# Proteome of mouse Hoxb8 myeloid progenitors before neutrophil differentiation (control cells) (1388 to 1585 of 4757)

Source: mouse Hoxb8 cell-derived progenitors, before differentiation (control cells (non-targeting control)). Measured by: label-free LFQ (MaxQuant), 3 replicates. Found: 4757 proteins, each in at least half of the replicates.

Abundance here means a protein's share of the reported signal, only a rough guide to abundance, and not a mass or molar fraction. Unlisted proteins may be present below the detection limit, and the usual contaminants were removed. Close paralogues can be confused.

| Gene | Name | Share (ppm) | Seen in |
| --- | --- | --- | --- |
| Snrnp40 | U5 small nuclear ribonucleoprotein 40 kDa protein | 120 | 3/3 |
| Ccdc6 | Coiled-coil domain-containing protein 6 | 120 | 3/3 |
| Ptpn18 | Tyrosine-protein phosphatase non-receptor type 18 | 120 | 3/3 |
| Pmm2 | Phosphomannomutase 2 | 120 | 3/3 |
| Adrm1 | Proteasomal ubiquitin receptor ADRM1 | 120 | 3/3 |
| Snx2 | Sorting nexin-2 | 120 | 3/3 |
| Cdk2 | Cyclin-dependent kinase 2 | 120 | 3/3 |
| Mat2b | Methionine adenosyltransferase 2 subunit beta | 120 | 3/3 |
| Aco1 | Cytoplasmic aconitate hydratase | 120 | 3/3 |
| Top3b | DNA topoisomerase 3-beta-1 | 120 | 3/3 |
| Tcof1 | Treacle protein | 120 | 3/3 |
| Rasgrp2 | RAS guanyl-releasing protein 2 | 120 | 3/3 |
| Swap70 | Switch-associated protein 70 | 120 | 3/3 |
| Mrps22 | Small ribosomal subunit protein mS22 | 120 | 3/3 |
| Pin1 | Peptidyl-prolyl cis-trans isomerase NIMA-interacting 1 | 120 | 3/3 |
| Cbx1 | Chromobox protein homolog 1 | 120 | 3/3 |
| Tmx1 | Thioredoxin-related transmembrane protein 1 | 120 | 3/3 |
| Clpp | ATP-dependent Clp protease proteolytic subunit, mitochondrial | 120 | 3/3 |
| Arpp19 | cAMP-regulated phosphoprotein 19 | 120 | 3/3 |
| Macf1 | Microtubule-actin cross-linking factor 1, isoforms 1/2/3/4 | 120 | 3/3 |
| Rbm38/Rbm24 | RNA-binding protein 38 | 120 | 3/3 |
| Rcc1 | Regulator of chromosome condensation | 120 | 3/3 |
| Ogt | UDP-N-acetylglucosamine--peptide N-acetylglucosaminyltransferase 110 kDa subunit | 120 | 3/3 |
| Arl8b | ADP-ribosylation factor-like protein 8B | 120 | 3/3 |
| Tyms | Thymidylate synthase | 120 | 3/3 |
| Copz1 | Coatomer subunit zeta-1 | 120 | 3/3 |
| Tbcb | Tubulin-folding cofactor B | 120 | 3/3 |
| Vamp7 | Vesicle-associated membrane protein 7 | 120 | 3/3 |
| Acin1 | Apoptotic chromatin condensation inducer in the nucleus | 120 | 3/3 |
| Impa1 | Inositol monophosphatase 1 | 120 | 3/3 |
| Cops5 | COP9 signalosome complex subunit 5 | 120 | 3/3 |
| Asns | Asparagine synthetase [glutamine-hydrolyzing] | 120 | 3/3 |
| Cbfb | Core-binding factor subunit beta | 120 | 3/3 |
| Eif4g2 | Eukaryotic translation initiation factor 4 gamma 2 | 120 | 3/3 |
| Pabpn1 | Polyadenylate-binding protein 2 | 120 | 3/3 |
| Gpx1 | Glutathione peroxidase 1 | 120 | 3/3 |
| Nup133 | Nuclear pore complex protein Nup133 | 120 | 3/3 |
| Ppp1r14c | Protein phosphatase 1 regulatory subunit 14C | 120 | 3/3 |
| Ada | Adenosine deaminase | 120 | 3/3 |
| Smc1a | Structural maintenance of chromosomes protein 1A | 120 | 3/3 |
| Atp6ap2 | Renin receptor | 120 | 3/3 |
| Lypla2 | Acyl-protein thioesterase 2 | 120 | 3/3 |
| Blvra | Biliverdin reductase A | 120 | 3/3 |
| Cuta | Protein CutA | 120 | 3/3 |
| Capg | Macrophage-capping protein | 120 | 3/3 |
| Hsd17b11 | Estradiol 17-beta-dehydrogenase 11 | 120 | 3/3 |
| Septin6 | Septin-6 | 120 | 3/3 |
| Supt5h | Transcription elongation factor SPT5 | 120 | 3/3 |
| Comt | Catechol O-methyltransferase | 120 | 3/3 |
| Parvg | Gamma-parvin | 120 | 3/3 |
| Sfxn3 | Sideroflexin-3 | 120 | 3/3 |
| Clint1 | Clathrin interactor 1 | 120 | 3/3 |
| Ergic1 | Endoplasmic reticulum-Golgi intermediate compartment protein 1 | 120 | 3/3 |
| Utp6 | U3 small nucleolar RNA-associated protein 6 homolog | 120 | 3/3 |
| Ctps1 | CTP synthase 1 | 120 | 3/3 |
| Psmg2 | Proteasome assembly chaperone 2 | 120 | 3/3 |
| Arhgap1 | Rho GTPase-activating protein 1 | 120 | 3/3 |
| Pygb | Glycogen phosphorylase, brain form | 120 | 3/3 |
| Cpne1 | Copine-1 | 110 | 3/3 |
| Dis3 | Exosome complex exonuclease RRP44 | 110 | 3/3 |
| Tra2a | Transformer-2 protein homolog alpha | 110 | 3/3 |
| Dnaja3 | DnaJ homolog subfamily A member 3, mitochondrial | 110 | 3/3 |
| Pdcd6 | Programmed cell death protein 6 | 110 | 3/3 |
| Sh3bp1 | SH3 domain-binding protein 1 | 110 | 3/3 |
| Ehd1 | EH domain-containing protein 1 | 110 | 3/3 |
| Hnrnpul1 | Heterogeneous nuclear ribonucleoprotein U-like protein 1 | 110 | 3/3 |
| Ap3s1 | AP-3 complex subunit sigma-1 | 110 | 3/3 |
| Nherf1 | Na(+)/H(+) exchange regulatory cofactor NHE-RF1 | 110 | 3/3 |
| Zc3h13 | Zinc finger CCCH domain-containing protein 13 | 110 | 3/3 |
| Polr1c | DNA-directed RNA polymerases I and III subunit RPAC1 | 110 | 3/3 |
| Csnk2a2 | Casein kinase II subunit alpha' | 110 | 3/3 |
| Sympk | Symplekin | 110 | 3/3 |
| Swi5 | DNA repair protein SWI5 homolog | 110 | 3/3 |
| Wiz | Protein Wiz | 110 | 3/3 |
| Nat10 | RNA cytidine acetyltransferase | 110 | 3/3 |
| Smad5/Smad1 | Mothers against decapentaplegic homolog 5 | 110 | 2/3 |
| Sypl1 | Synaptophysin-like protein 1 | 110 | 3/3 |
| Acap1 | Arf-GAP with coiled-coil, ANK repeat and PH domain-containing protein 1 | 110 | 3/3 |
| Eef1e1 | Eukaryotic translation elongation factor 1 epsilon-1 | 110 | 3/3 |
| Ncaph | Condensin complex subunit 2 | 110 | 3/3 |
| Grk2 | Beta-adrenergic receptor kinase 1 | 110 | 3/3 |
| Bcap29 | B-cell receptor-associated protein 29 | 110 | 3/3 |
| Ppp6r3 | Serine/threonine-protein phosphatase 6 regulatory subunit 3 | 110 | 3/3 |
| Fkbp8 | Peptidyl-prolyl cis-trans isomerase FKBP8 | 110 | 3/3 |
| Rrp1b | Ribosomal RNA processing protein 1 homolog B | 110 | 3/3 |
| Pofut1 | GDP-fucose protein O-fucosyltransferase 1 | 110 | 3/3 |
| Tmem33 | Transmembrane protein 33 | 110 | 3/3 |
| Spcs2 | Signal peptidase complex subunit 2 | 110 | 3/3 |
| Colgalt1 | Procollagen galactosyltransferase 1 | 110 | 3/3 |
| Rpl7l1 | Large ribosomal subunit protein uL30-like 1 | 110 | 3/3 |
| Nfu1 | NFU1 iron-sulfur cluster scaffold homolog, mitochondrial | 110 | 3/3 |
| Ttll12 | Tubulin--tyrosine ligase-like protein 12 | 110 | 3/3 |
| Pdcd11 | Protein RRP5 homolog | 110 | 3/3 |
| Cyb5a | Cytochrome b5 | 110 | 3/3 |
| Ehmt2 | Histone-lysine N-methyltransferase EHMT2 | 110 | 3/3 |
| Enoph1 | Enolase-phosphatase E1 | 110 | 3/3 |
| Hells | Lymphocyte-specific helicase | 110 | 3/3 |
| Ddx19a | ATP-dependent RNA helicase DDX19A | 110 | 3/3 |
| Ktn1 | Kinectin | 110 | 3/3 |
| Tmed2 | Transmembrane emp24 domain-containing protein 2 | 110 | 3/3 |
| Eif2b2 | Translation initiation factor eIF2B subunit beta | 110 | 3/3 |
| Pnkp | Bifunctional polynucleotide phosphatase/kinase | 110 | 3/3 |
| Ndufs5 | NADH dehydrogenase [ubiquinone] iron-sulfur protein 5 | 110 | 3/3 |
| Glg1 | Golgi apparatus protein 1 | 110 | 3/3 |
| Gps1 | COP9 signalosome complex subunit 1 | 110 | 3/3 |
| Cd48 | CD48 antigen | 110 | 3/3 |
| Sec11a | Signal peptidase complex catalytic subunit SEC11A | 110 | 3/3 |
| Plrg1 | Pleiotropic regulator 1 | 110 | 3/3 |
| Mcfd2 | Multiple coagulation factor deficiency protein 2 homolog | 110 | 3/3 |
| Rbm12 | RNA-binding protein 12 | 110 | 3/3 |
| Cops7b | COP9 signalosome complex subunit 7b | 110 | 3/3 |
| Ndufv1 | NADH dehydrogenase [ubiquinone] flavoprotein 1, mitochondrial | 110 | 3/3 |
| Bsg | Basigin | 110 | 3/3 |
| Pfkp | ATP-dependent 6-phosphofructokinase, platelet type | 110 | 3/3 |
| Tnpo3 | Transportin-3 | 110 | 3/3 |
| Ppie | Peptidyl-prolyl cis-trans isomerase E | 110 | 3/3 |
| Brd3 | Bromodomain-containing protein 3 | 110 | 3/3 |
| Rrs1 | Ribosome biogenesis regulatory protein homolog | 110 | 3/3 |
| Dynlt1 | Dynein light chain Tctex-type 1 | 110 | 2/3 |
| Hcfc1 | Host cell factor 1 | 110 | 3/3 |
| Emc8 | ER membrane protein complex subunit 8 | 110 | 3/3 |
| Exosc5 | Exosome complex component RRP46 | 110 | 3/3 |
| Ap1m1 | AP-1 complex subunit mu-1 | 110 | 3/3 |
| Gtf2f2 | General transcription factor IIF subunit 2 | 110 | 3/3 |
| Adi1 | Acireductone dioxygenase | 110 | 3/3 |
| Muc13 | Mucin-13 | 110 | 3/3 |
| Mmut | Methylmalonyl-CoA mutase, mitochondrial | 110 | 3/3 |
| Gtf2f1 | General transcription factor IIF subunit 1 | 110 | 3/3 |
| Dhrs7 | Dehydrogenase/reductase SDR family member 7 | 110 | 3/3 |
| Commd3 | COMM domain-containing protein 3 | 110 | 3/3 |
| Arpc5l | Actin-related protein 2/3 complex subunit 5-like protein | 110 | 3/3 |
| Anks1a | Ankyrin repeat and SAM domain-containing protein 1A | 110 | 3/3 |
| Get3 | ATPase GET3 | 110 | 3/3 |
| Dock8 | Dedicator of cytokinesis protein 8 | 110 | 3/3 |
| Sephs1 | Selenide, water dikinase 1 | 110 | 3/3 |
| Fut8 | Alpha-(1,6)-fucosyltransferase | 110 | 3/3 |
| Napa | Alpha-soluble NSF attachment protein | 110 | 3/3 |
| Rnmt | mRNA cap guanine-N(7) methyltransferase | 110 | 3/3 |
| Timm44 | Mitochondrial import inner membrane translocase subunit TIM44 | 110 | 3/3 |
| Mrfap1 | MORF4 family-associated protein 1 | 110 | 3/3 |
| Phpt1 | 14 kDa phosphohistidine phosphatase | 110 | 3/3 |
| Ndufb7 | NADH dehydrogenase [ubiquinone] 1 beta subcomplex subunit 7 | 110 | 3/3 |
| Ncf1 | Neutrophil cytosol factor 1 | 110 | 3/3 |
| Tfg | TFG protein | 110 | 3/3 |
| Was | Actin nucleation-promoting factor WAS | 110 | 3/3 |
| Ckap5 | Cytoskeleton-associated protein 5 | 110 | 3/3 |
| Ebp | 3-beta-hydroxysteroid-Delta(8),Delta(7)-isomerase | 110 | 3/3 |
| Gmfb | Glia maturation factor beta | 110 | 3/3 |
| Btk | Tyrosine-protein kinase BTK | 110 | 3/3 |
| Gcc2 | GRIP and coiled-coil domain-containing protein 2 | 110 | 3/3 |
| Erlec1 | Endoplasmic reticulum lectin 1 | 110 | 3/3 |
| U2surp | U2 snRNP-associated SURP motif-containing protein | 100 | 3/3 |
| Pmpcb | Mitochondrial-processing peptidase subunit beta | 100 | 3/3 |
| Nup210 | Nuclear pore membrane glycoprotein 210 | 100 | 3/3 |
| Rassf2 | Ras association domain-containing protein 2 | 100 | 3/3 |
| Eif2a | Eukaryotic translation initiation factor 2A | 100 | 3/3 |
| Lyst | Lysosomal-trafficking regulator | 100 | 3/3 |
| Polr2e | DNA-directed RNA polymerases I, II, and III subunit RPABC1 | 100 | 3/3 |
| Brd4 | Bromodomain-containing protein 4 | 100 | 3/3 |
| Dock10 | Dedicator of cytokinesis protein 10 | 100 | 3/3 |
| Srsf9 | Serine/arginine-rich splicing factor 9 | 100 | 3/3 |
| Tcerg1 | Transcription elongation regulator 1 | 100 | 3/3 |
| Adss2 | Adenylosuccinate synthetase isozyme 2 | 100 | 3/3 |
| Tm9sf3 | Transmembrane 9 superfamily member 3 | 100 | 3/3 |
| Memo1 | Protein MEMO1 | 100 | 3/3 |
| Nploc4 | Nuclear protein localization protein 4 homolog | 100 | 3/3 |
| Med4 | Mediator of RNA polymerase II transcription subunit 4 | 100 | 3/3 |
| Ctnnbl1 | Beta-catenin-like protein 1 | 100 | 3/3 |
| Aatf | Protein AATF | 100 | 3/3 |
| Mdc1 | Mediator of DNA damage checkpoint protein 1 | 100 | 3/3 |
| Lasp1 | LIM and SH3 domain protein 1 | 100 | 3/3 |
| Asph | Aspartyl/asparaginyl beta-hydroxylase | 100 | 3/3 |
| Ndufs2 | NADH dehydrogenase [ubiquinone] iron-sulfur protein 2, mitochondrial | 100 | 3/3 |
| Sun2 | SUN domain-containing protein 2 | 100 | 3/3 |
| Lims1 | LIM and senescent cell antigen-like-containing domain protein 1 | 100 | 3/3 |
| Rab27a | Ras-related protein Rab-27A | 100 | 3/3 |
| Smc3 | Structural maintenance of chromosomes protein 3 | 100 | 3/3 |
| Dnajc7 | DnaJ homolog subfamily C member 7 | 100 | 3/3 |
| Lpcat2 | Lysophosphatidylcholine acyltransferase 2 | 100 | 3/3 |
| Decr1 | 2,4-dienoyl-CoA reductase [(3E)-enoyl-CoA-producing], mitochondrial | 100 | 3/3 |
| Dync1li1 | Cytoplasmic dynein 1 light intermediate chain 1 | 100 | 3/3 |
| Ap2a2 | AP-2 complex subunit alpha-2 | 100 | 3/3 |
| Ddx27 | Probable ATP-dependent RNA helicase DDX27 | 100 | 3/3 |
| Ppm1f | Protein phosphatase 1F | 100 | 3/3 |
| Wdr36 | WD repeat domain 36 | 100 | 3/3 |
| Utp15 | U3 small nucleolar RNA-associated protein 15 homolog | 100 | 3/3 |
| Mbnl1 | Muscleblind-like protein 1 | 100 | 3/3 |
| Ap1g1 | AP-1 complex subunit gamma-1 | 100 | 3/3 |
| Sec31a | Protein transport protein Sec31A | 100 | 3/3 |
| Vamp5 | Vesicle-associated membrane protein 5 | 100 | 3/3 |
| Ipo9 | Importin-9 | 100 | 3/3 |
| Ufc1 | Ubiquitin-fold modifier-conjugating enzyme 1 | 100 | 3/3 |
| Ppp2ca | Serine/threonine-protein phosphatase 2A catalytic subunit alpha isoform | 100 | 2/3 |
| Ncf4 | Neutrophil cytosol factor 4 | 100 | 3/3 |
| Sgta | Small glutamine-rich tetratricopeptide repeat-containing protein alpha | 100 | 3/3 |
| Ndufs6 | NADH dehydrogenase [ubiquinone] iron-sulfur protein 6, mitochondrial | 100 | 3/3 |
| Ddx3y | ATP-dependent RNA helicase DDX3Y | 100 | 3/3 |
| Atg3 | Ubiquitin-like-conjugating enzyme ATG3 | 100 | 3/3 |